== TG 16:0_18:2_18:2;O2 ==

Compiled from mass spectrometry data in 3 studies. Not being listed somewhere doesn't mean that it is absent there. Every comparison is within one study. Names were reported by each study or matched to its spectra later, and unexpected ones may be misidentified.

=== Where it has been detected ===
  stool (Homo sapiens)	1 study
  liver (Mus musculus)	1 study
  blood plasma (Rattus norvegicus)	1 study

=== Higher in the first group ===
  high-fat diet vs low-fat control diet, after meal — blood plasma of rats fed a high-fat diet vs blood plasma of rats fed a low-fat control diet — 2.8-fold (n=10)